TRXM2 – Thioredoxin M2, chloroplastic, Arabidopsis thaliana

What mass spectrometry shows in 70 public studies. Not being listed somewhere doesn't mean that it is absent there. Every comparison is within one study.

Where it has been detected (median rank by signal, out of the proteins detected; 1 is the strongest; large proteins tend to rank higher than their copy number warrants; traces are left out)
• leaf — no. 230 of 2100 (17 studies, middle half 160 to 320)
• shoot — no. 440 of 4100 (6 studies, 160 to 3100)
• whole plant — no. 530 of 4600 (5 studies, 110 to 1100)
• seedling — no. 510 of 3900 (20 studies, middle half 310 to 630)
• seedling (Arabidopsis thaliana with Actinacidiphila cocklensis) — no. 440 of 2400 (1 study)
• rosette — no. 580 of 3100 (4 studies, 310 to 840)
• leaf epidermis — no. 630 of 3700 (1 study)
• seedling (Arabidopsis thaliana with Actinacidiphila bryophytorum) — no. 520 of 2400 (1 study)
• leaf epidermis (Arabidopsis thaliana with Fusarium graminearum) — no. 710 of 3600 (1 study)
• cultured cells — no. 830 of 3500 (3 studies, 760 to 2900)
• seed — no. 1000 of 4600 (2 studies, 600 to 1500)
• cell suspension culture — no. 1300 of 4800 (1 study)
• dry seed — no. 1000 of 2800 (1 study)
• root — no. 2000 of 4800 (5 studies, 1400 to 4000)

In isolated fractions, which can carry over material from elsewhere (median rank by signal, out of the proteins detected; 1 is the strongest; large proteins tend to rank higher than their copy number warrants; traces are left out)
• leaf apoplast, apoplastic fluid (Arabidopsis thaliana with Albugo laibachii) — no. 170 of 2000 (1 study)
• leaf, thylakoid membranes — no. 170 of 2000 (1 study)
• leaf, soluble fraction — no. 180 of 2000 (2 studies, 170 to 180)
• chloroplasts — no. 240 of 3700 (1 study)
• leaf apoplast, apoplastic fluid — no. 170 of 1800 (1 study)
• shoot, thylakoids — no. 210 of 2600 (1 study)
• seedling, heat-stable proteome — no. 110 of 650 (1 study)
• leaf apoplast, apoplastic fluid (Arabidopsis thaliana with Albugo candida) — no. 210 of 2000 (1 study)
• rosette, apoplast — no. 180 of 780 (1 study)
• seed, monosomes — no. 1600 of 6300 (1 study)
• cell suspension culture, soluble fraction — no. 1600 of 6000 (1 study)

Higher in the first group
• Arabidopsis thaliana cell suspension cultures | light-grown vs dark-grown | 1.7-fold (n=4)

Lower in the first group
• Arabidopsis thaliana suspension cell cultures | phosphate vs phosphate-starved | 1.5-fold (n=4)
• Arabidopsis thaliana suspension cell cultures | phosphite vs phosphate-starved | 2.1-fold (n=4)
• rosette leaves of Arabidopsis thaliana accession Landsberg erecta plants grown under long days, non-aqueous fractionation gradients summed | high light plus heat vs normal conditions, both sampled at 18:00 | 1.9-fold (n=3)
• leaves of 28-day-old Arabidopsis thaliana plants | pNHP1 line vs wild type | 1.5-fold (n=3)
• seeds of Arabidopsis thaliana Col-0 | 72 h vs 48 h after imbibition | 2.6-fold (n=3)
• 6-day-old Arabidopsis thaliana Col-0 seedlings | lincomycin vs untreated, in Col-0 | 3.4-fold (n=3)
• 6-day-old Arabidopsis thaliana gun1-102 mutant seedlings | lincomycin vs untreated, in gun1-102 mutant | 4.8-fold (n=3)
• whole Arabidopsis thaliana plants | var1-1 mutant vs wild type, under cold stress at 12 °C | 1.5-fold (n=3)
• shoots of 14-day-old Arabidopsis thaliana seedlings grown on MS Gelzan plates | proUBQ10::sfGFP-MfnG (OMY-producing) vs wild type | 1.7-fold (n=3)
• Arabidopsis thaliana plants | nitrogen starvation vs control with nitrogen, in atg5 knockout | 1.6-fold (n=4)
• Arabidopsis thaliana plants | nitrogen starvation vs control with nitrogen, in atg8 nine-gene mutant | 1.5-fold (n=4)

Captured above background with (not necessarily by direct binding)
• streptavidin-enriched biotinylated proteins from aerial parts of estradiol-induced transgenic Arabidopsis thaliana plants | MKK2-TurboID pull-down vs TurboID alone | 12-fold (n=3)